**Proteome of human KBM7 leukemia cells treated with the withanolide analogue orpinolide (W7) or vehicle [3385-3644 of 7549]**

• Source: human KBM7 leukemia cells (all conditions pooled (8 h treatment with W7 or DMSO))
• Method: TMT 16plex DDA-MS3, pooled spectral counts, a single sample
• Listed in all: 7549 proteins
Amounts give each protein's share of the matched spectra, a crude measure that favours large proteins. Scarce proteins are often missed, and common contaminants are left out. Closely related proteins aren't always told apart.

| Gene | Name | Amount (ppm) |
| --- | --- | --- |
| EGLN1 | Egl nine homolog 1 | 75 |
| HAUS4 | HAUS augmin-like complex subunit 4 | 75 |
| TANC2 | Protein TANC2 | 75 |
| AVEN | Cell death regulator Aven | 75 |
| CHMP5 | Charged multivesicular body protein 5 | 75 |
| VAMP8 | Vesicle-associated membrane protein 8 | 75 |
| INTS14 | Integrator complex subunit 14 | 75 |
| SELENOH | Selenoprotein H | 75 |
| MIX23 | Protein MIX23 | 75 |
| PTPRCAP | Protein tyrosine phosphatase receptor type C-associated protein | 75 |
| EIF4EBP2 | Eukaryotic translation initiation factor 4E-binding protein 2 | 75 |
| EHD4 | EH domain-containing protein 4 | 75 |
| MRPS26 | Small ribosomal subunit protein mS26 | 75 |
| PPP1R16B | Protein phosphatase 1 regulatory inhibitor subunit 16B | 75 |
| INPP4A | Inositol polyphosphate-4-phosphatase type I A | 75 |
| BORCS6 | BLOC-1-related complex subunit 6 | 75 |
| USP13 | Ubiquitin carboxyl-terminal hydrolase 13 | 75 |
| DCAF11 | DDB1- and CUL4-associated factor 11 | 75 |
| COQ8A | Atypical kinase COQ8A, mitochondrial | 75 |
| RPAP2 | Putative RNA polymerase II subunit B1 CTD phosphatase RPAP2 | 75 |
| RIOX2 | Ribosomal oxygenase 2 | 75 |
| GPAT4 | Glycerol-3-phosphate acyltransferase 4 | 75 |
| NFATC2 | Nuclear factor of activated T-cells, cytoplasmic 2 | 75 |
| VARS2 | Valine--tRNA ligase, mitochondrial | 75 |
| LRRC41 | Leucine-rich repeat-containing protein 41 | 75 |
| COG2 | Conserved oligomeric Golgi complex subunit 2 | 75 |
| PMS2 | Mismatch repair endonuclease PMS2 | 75 |
| ARFIP1 | Arfaptin-1 | 75 |
| TRIM27 | Zinc finger protein RFP | 75 |
| IPO8 | Importin-8 | 75 |
| PRPF18 | Pre-mRNA-splicing factor 18 | 75 |
| GADD45GIP1 | Large ribosomal subunit protein mL64 | 75 |
| PCIF1 | mRNA (2'-O-methyladenosine-N(6)-)-methyltransferase | 75 |
| ZZZ3 | ZZ-type zinc finger-containing protein 3 | 75 |
| DNASE2 | Deoxyribonuclease-2-alpha | 75 |
| VAPB | Vesicle-associated membrane protein-associated protein B/C | 75 |
| SDAD1 | Protein SDA1 homolog | 75 |
| ZBTB40 | Zinc finger and BTB domain-containing protein 40 | 75 |
| DLG3 | Disks large homolog 3 | 75 |
| TRMT2A | tRNA (uracil-5-)-methyltransferase homolog A | 75 |
| BICD1 | Protein bicaudal D homolog 1 | 75 |
| GPD1L | Glycerol-3-phosphate dehydrogenase 1-like protein | 75 |
| LRRC8A | Volume-regulated anion channel subunit LRRC8A | 75 |
| KIF3B | Kinesin-like protein KIF3B | 75 |
| RNGTT | mRNA-capping enzyme | 75 |
| LRCH4 | Leucine-rich repeat and calponin homology domain-containing protein 4 | 75 |
| SLC25A12 | Electrogenic aspartate/glutamate antiporter SLC25A12, mitochondrial | 75 |
| PLCB2 | 1-phosphatidylinositol 4,5-bisphosphate phosphodiesterase beta-2 | 75 |
| HTRA2 | Serine protease HTRA2, mitochondrial | 75 |
| PRPSAP2 | Phosphoribosyl pyrophosphate synthase-associated protein 2 | 75 |
| MED24 | Mediator of RNA polymerase II transcription subunit 24 | 75 |
| TIPRL | TIP41-like protein | 75 |
| HAUS5 | HAUS augmin-like complex subunit 5 | 75 |
| SNUPN | Snurportin-1 | 75 |
| BCKDHA | 2-oxoisovalerate dehydrogenase subunit alpha, mitochondrial | 75 |
| CCNB1 | G2/mitotic-specific cyclin-B1 | 75 |
| PTPN7 | Tyrosine-protein phosphatase non-receptor type 7 | 75 |
| LIMS1 | LIM and senescent cell antigen-like-containing domain protein 1 | 75 |
| EEFSEC | Selenocysteine-specific elongation factor | 75 |
| GABPA | GA-binding protein alpha chain | 75 |
| NMI | N-myc-interactor | 75 |
| RETSAT | All-trans-retinol 13,14-reductase | 75 |
| SCYL2 | SCY1-like protein 2 | 75 |
| KYAT3 | Kynurenine--oxoglutarate transaminase 3 | 75 |
| COPS6 | COP9 signalosome complex subunit 6 | 75 |
| PDXK | Pyridoxal kinase | 75 |
| DSC2 | Desmocollin-2 | 75 |
| DDHD2 | Triacylglycerol hydrolase DDHD2 | 75 |
| RNF168 | E3 ubiquitin-protein ligase RNF168 | 75 |
| APOBEC3C | DNA dC->dU-editing enzyme APOBEC-3C | 75 |
| SYPL1 | Synaptophysin-like protein 1 | 75 |
| NDUFB8 | NADH dehydrogenase [ubiquinone] 1 beta subcomplex subunit 8, mitochondrial | 75 |
| LLGL1 | Lethal(2) giant larvae protein homolog 1 | 75 |
| RELB | Transcription factor RelB | 75 |
| PLCG1 | 1-phosphatidylinositol 4,5-bisphosphate phosphodiesterase gamma-1 | 75 |
| ALMS1 | Centrosome-associated protein ALMS1 | 75 |
| KBTBD11 | Kelch repeat and BTB domain-containing protein 11 | 75 |
| DEPDC5 | GATOR1 complex protein DEPDC5 | 75 |
| MASTL | Serine/threonine-protein kinase greatwall | 75 |
| APP | Amyloid-beta precursor protein | 75 |
| BRWD1 | Bromodomain and WD repeat-containing protein 1 | 75 |
| STK38L | Serine/threonine-protein kinase 38-like | 75 |
| RBM7 | RNA-binding protein 7 | 75 |
| NELFB | Negative elongation factor B | 75 |
| SEMA4D | Semaphorin-4D | 75 |
| GPRASP2 | G-protein coupled receptor-associated sorting protein 2 | 75 |
| RBM33 | RNA-binding protein 33 | 75 |
| ELP3 | Elongator complex protein 3 | 75 |
| RELCH | RAB11-binding protein RELCH | 75 |
| TAF2 | Transcription initiation factor TFIID subunit 2 | 75 |
| LRRC8D | Volume-regulated anion channel subunit LRRC8D | 70 |
| EPN1 | Epsin-1 | 70 |
| NEDD1 | Protein NEDD1 | 70 |
| RINT1 | RAD50-interacting protein 1 | 70 |
| TPRN | Taperin | 70 |
| DHCR24 | Delta(24)-sterol reductase | 70 |
| RNF123 | E3 ubiquitin-protein ligase RNF123 | 70 |
| FRA10AC1 | Protein FRA10AC1 | 70 |
| RABEPK | Rab9 effector protein with kelch motifs | 70 |
| FOXP4 | Forkhead box protein P4 | 70 |
| PTPA | Serine/threonine-protein phosphatase 2A activator | 70 |
| BEND3 | BEN domain-containing protein 3 | 70 |
| SHPRH | E3 ubiquitin-protein ligase SHPRH | 70 |
| RNF114 | E3 ubiquitin-protein ligase RNF114 | 70 |
| USP22 | Ubiquitin carboxyl-terminal hydrolase 22 | 70 |
| NDUFA12 | NADH dehydrogenase [ubiquinone] 1 alpha subcomplex subunit 12 | 70 |
| PDP1 | [Pyruvate dehydrogenase [acetyl-transferring]]-phosphatase 1, mitochondrial | 70 |
| TBC1D13 | TBC1 domain family member 13 | 70 |
| MRPL46 | Large ribosomal subunit protein mL46 | 70 |
| FAM107B | Protein FAM107B | 70 |
| EYA3 | Protein phosphatase EYA3 | 70 |
| UBE2E3 | Ubiquitin-conjugating enzyme E2 E3 | 70 |
| EMG1 | Ribosomal RNA small subunit methyltransferase NEP1 | 70 |
| CHD6 | Chromodomain-helicase-DNA-binding protein 6 | 70 |
| DMXL1 | DmX-like protein 1 | 70 |
| SZT2 | KICSTOR complex protein SZT2 | 70 |
| GUK1 | Guanylate kinase | 70 |
| DTD1 | D-aminoacyl-tRNA deacylase 1 | 70 |
| INTS3 | Integrator complex subunit 3 | 70 |
| ZNF512B | Zinc finger protein 512B | 70 |
| SCLT1 | Sodium channel and clathrin linker 1 | 70 |
| BRIP1 | Fanconi anemia group J protein | 70 |
| DTL | Denticleless protein homolog | 70 |
| RECQL4 | ATP-dependent DNA helicase Q4 | 70 |
| CPSF4 | Cleavage and polyadenylation specificity factor subunit 4 | 70 |
| COL2A1 | Collagen alpha-1(II) chain | 70 |
| PRIM1 | DNA primase small subunit | 70 |
| VAV2 | Guanine nucleotide exchange factor VAV2 | 70 |
| SCARB2 | Lysosome membrane protein 2 | 70 |
| P3H3 | Prolyl 3-hydroxylase 3 | 70 |
| PDE7A | High affinity 3',5'-cyclic-AMP phosphodiesterase 7A | 70 |
| CIRBP | Cold-inducible RNA-binding protein | 70 |
| APOOL | MICOS complex subunit MIC27 | 70 |
| REXO4 | RNA exonuclease 4 | 70 |
| LNPK | Endoplasmic reticulum junction formation protein lunapark | 70 |
| WAC | WW domain-containing adapter protein with coiled-coil | 70 |
| PAWR | PRKC apoptosis WT1 regulator protein | 70 |
| KIFBP | KIF-binding protein | 70 |
| UFD1 | Ubiquitin recognition factor in ER-associated degradation protein 1 | 70 |
| TRMT112 | Multifunctional methyltransferase subunit TRM112-like protein | 70 |
| TIMM23 | Mitochondrial import inner membrane translocase subunit Tim23 | 70 |
| NUTF2 | Nuclear transport factor 2 | 70 |
| GLRX5 | Glutaredoxin-related protein 5, mitochondrial | 70 |
| SF3B5 | Splicing factor 3B subunit 5 | 70 |
| WDR82 | WD repeat-containing protein 82 | 70 |
| STING1 | Stimulator of interferon genes protein | 70 |
| RIC8A | Chaperone Ric-8A | 70 |
| VRK2 | Serine/threonine-protein kinase VRK2 | 70 |
| FANCB | Fanconi anemia group B protein | 70 |
| WASF1 | Actin-binding protein WASF1 | 70 |
| ARPC1A | Actin-related protein 2/3 complex subunit 1A | 70 |
| ARK2N | Protein ARK2N | 70 |
| AIDA | Axin interactor, dorsalization-associated protein | 70 |
| CLPTM1L | Lipid scramblase CLPTM1L | 70 |
| NACC1 | Nucleus accumbens-associated protein 1 | 70 |
| DCUN1D5 | DCN1-like protein 5 | 70 |
| PARVB | Beta-parvin | 70 |
| NIPSNAP3A | Protein NipSnap homolog 3A | 70 |
| ATP6V1D | V-type proton ATPase subunit D | 70 |
| MRM3 | rRNA methyltransferase 3, mitochondrial | 70 |
| EIF2AK3 | Eukaryotic translation initiation factor 2-alpha kinase 3 | 70 |
| ALG5 | Dolichyl-phosphate beta-glucosyltransferase | 70 |
| DGCR8 | Microprocessor complex subunit DGCR8 | 70 |
| ATE1 | Arginyl-tRNA--protein transferase 1 | 70 |
| CCNK | Cyclin-K | 70 |
| CRTAP | Cartilage-associated protein | 70 |
| LRRFIP2 | Leucine-rich repeat flightless-interacting protein 2 | 70 |
| CYB5B | Cytochrome b5 type B | 70 |
| ETHE1 | Persulfide dioxygenase ETHE1, mitochondrial | 70 |
| RPA3 | Replication protein A 14 kDa subunit | 70 |
| DUSP3 | Dual specificity protein phosphatase 3 | 70 |
| RIDA | 2-iminobutanoate/2-iminopropanoate deaminase | 70 |
| UBE2Z | Ubiquitin-conjugating enzyme E2 Z | 70 |
| LSM2 | U6 snRNA-associated Sm-like protein LSm2 | 70 |
| DDHD1 | Phospholipase DDHD1 | 70 |
| MAPK3 | Mitogen-activated protein kinase 3 | 70 |
| KCMF1 | E3 ubiquitin-protein ligase KCMF1 | 70 |
| SNX12 | Sorting nexin-12 | 70 |
| OAT | Ornithine aminotransferase, mitochondrial | 70 |
| PSMB6 | Proteasome subunit beta type-6 | 70 |
| NUBP1 | Cytosolic Fe-S cluster assembly factor NUBP1 | 70 |
| NPC2 | NPC intracellular cholesterol transporter 2 | 70 |
| REL | Proto-oncogene c-Rel | 70 |
| KIF3A | Kinesin-like protein KIF3A | 70 |
| MORF4L2 | Mortality factor 4-like protein 2 | 70 |
| RANBP6 | Ran-binding protein 6 | 70 |
| PGRMC1 | Membrane-associated progesterone receptor component 1 | 70 |
| TPM1 | Tropomyosin alpha-1 chain | 70 |
| MTMR6 | Phosphatidylinositol-3,5-bisphosphate 3-phosphatase MTMR6 | 70 |
| SLC25A13 | Electrogenic aspartate/glutamate antiporter SLC25A13, mitochondrial | 70 |
| NPTN | Neuroplastin | 70 |
| DNMT3B | DNA (cytosine-5)-methyltransferase 3B | 70 |
| TAF5 | Transcription initiation factor TFIID subunit 5 | 70 |
| BRWD3 | Bromodomain and WD repeat-containing protein 3 | 70 |
| ZBTB10 | Zinc finger and BTB domain-containing protein 10 | 70 |
| USP33 | Ubiquitin carboxyl-terminal hydrolase 33 | 70 |
| NT5C | 5'(3')-deoxyribonucleotidase, cytosolic type | 70 |
| CCNY | Cyclin-Y | 70 |
| ZBTB44 | Zinc finger and BTB domain-containing protein 44 | 70 |
| PAXIP1 | PAX-interacting protein 1 | 70 |
| LIN9 | Protein lin-9 homolog | 70 |
| FAM76B | Protein FAM76B | 70 |
| ANO6 | Anoctamin-6 | 70 |
| CBX2 | Chromobox protein homolog 2 | 70 |
| MORC2 | ATPase MORC2 | 70 |
| SIN3B | Paired amphipathic helix protein Sin3b | 70 |
| KAT7 | Histone acetyltransferase KAT7 | 70 |
| NUMB | Protein numb homolog | 70 |
| ALKBH5 | RNA demethylase ALKBH5 | 70 |
| MACO1 | Macoilin | 70 |
| CEP120 | Centrosomal protein of 120 kDa | 70 |
| YME1L1 | ATP-dependent zinc metalloprotease YME1L1 | 70 |
| WDR26 | WD repeat-containing protein 26 | 70 |
| NRDE2 | Nuclear exosome regulator NRDE2 | 70 |
| MKLN1 | Muskelin | 70 |
| NFS1 | Cysteine desulfurase | 70 |
| MTCH1 | Mitochondrial carrier homolog 1 | 70 |
| PATZ1 | POZ-, AT hook-, and zinc finger-containing protein 1 | 70 |
| HDHD5 | Haloacid dehalogenase-like hydrolase domain-containing 5 | 70 |
| RNASEL | 2-5A-dependent ribonuclease | 70 |
| RASA3 | Ras GTPase-activating protein 3 | 70 |
| SNX17 | Sorting nexin-17 | 70 |
| FNDC3B | Fibronectin type III domain-containing protein 3B | 70 |
| IQSEC1 | IQ motif and SEC7 domain-containing protein 1 | 70 |
| OTUD7B | OTU domain-containing protein 7B | 70 |
| TAF6 | Transcription initiation factor TFIID subunit 6 | 70 |
| NR2C2 | Nuclear receptor subfamily 2 group C member 2 | 70 |
| CCNA2 | Cyclin-A2 | 70 |
| ZNF24 | Zinc finger protein 24 | 70 |
| CHEK2 | Serine/threonine-protein kinase Chk2 | 70 |
| ATP9B | Probable phospholipid-transporting ATPase IIB | 70 |
| ASAP2 | Arf-GAP with SH3 domain, ANK repeat and PH domain-containing protein 2 | 70 |
| MTCL1 | Microtubule cross-linking factor 1 | 70 |
| EP300 | Histone acetyltransferase p300 | 70 |
| PHF10 | PHD finger protein 10 | 70 |
| NEK1 | Serine/threonine-protein kinase Nek1 | 70 |
| MTMR9 | Myotubularin-related protein 9 | 70 |
| XPO6 | Exportin-6 | 70 |
| RNF2 | E3 ubiquitin-protein ligase RING2 | 70 |
| C2orf49 | Ashwin | 70 |
| SIK3 | Serine/threonine-protein kinase SIK3 | 70 |
| MELTF | Melanotransferrin | 70 |
| ZBED4 | Zinc finger BED domain-containing protein 4 | 70 |
| RAD54B | DNA repair and recombination protein RAD54B | 70 |
| GLB1 | Beta-galactosidase | 70 |
| PTPRS | Receptor-type tyrosine-protein phosphatase S | 70 |
| SLC12A7 | Solute carrier family 12 member 7 | 70 |
| MTMR2 | Phosphatidylinositol-3,5-bisphosphate 3-phosphatase MTMR2 | 70 |
| NDUFB9 | NADH dehydrogenase [ubiquinone] 1 beta subcomplex subunit 9 | 70 |
| SEPTIN8 | Septin-8 | 70 |
| KHNYN | Protein KHNYN | 70 |
| BIN1 | Myc box-dependent-interacting protein 1 | 70 |
| ZNF316 | Zinc finger protein 316 | 70 |
| MATK | Megakaryocyte-associated tyrosine-protein kinase | 70 |
| IKZF2 | Zinc finger protein Helios | 70 |
| DNM1 | Dynamin-1 | 70 |
| TSEN54 | tRNA-splicing endonuclease subunit Sen54 | 70 |
| TUBGCP5 | Gamma-tubulin complex component 5 | 70 |
| MIPEP | Mitochondrial intermediate peptidase | 70 |
| UBAC1 | Ubiquitin-associated domain-containing protein 1 | 70 |